**Polar metabolites in unstimulated RagA-deficient mouse bone marrow-derived macrophages (positive-ion LC-MS)**

Bone marrow-derived macrophages from mice with floxed Rraga and tamoxifen-inducible Cre were treated with tamoxifen in culture to delete RagA, a Rag GTPase needed for amino-acid sensing by mTORC1. The cells were left unstimulated for 18 h and extracted for reversed-phase LC-MS in positive-ion mode.

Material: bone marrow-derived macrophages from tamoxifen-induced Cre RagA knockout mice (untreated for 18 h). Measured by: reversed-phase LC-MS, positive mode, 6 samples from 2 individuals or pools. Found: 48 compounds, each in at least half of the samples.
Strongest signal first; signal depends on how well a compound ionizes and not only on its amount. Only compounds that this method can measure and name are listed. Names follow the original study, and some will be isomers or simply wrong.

- Creatine
- Leucine
- Glutamic acid
- Spermidine
- Alanine
- Phosphoethanolamine
- Glycine
- Valine
- Nicotinamide
- Cysteine
- Picolinic acid
- Lysine
- Proline
- Arginine
- Threonine
- Glutamine
- Citrulline
- Methionine
- Tyrosine
- Tryptophan
- Serine
- 5-Oxoproline
- Phenylalanine
- Aspartic acid
- Carnitine
- Putrescine
- Histidine
- CAR 3:0
- Methionine sulfoxide
- N-Acetylornithine
- Dimethylglycine
- gamma-Glutamylalanine
- CMP
- N-Acetylcitrulline
- gamma-Glutamylputrescine
- Ornithine
- trans-4-Hydroxyproline
- Creatinine
- Spermine
- gamma-Glutamylglutamine
- S-Glutathionylcysteine
- Guanidoacetic acid
- CAR 5:0
- Cytosine
- Allantoic acid
- Indolepyruvic acid
- CAR 6:0
- CAR 8:0

Creatine dominates, far above leucine, glutamate and spermidine. Amino acids make up most of the upper ranks. The six replicates come from only two mice. Leucine and isoleucine share a mass, so the leucine entry may include both.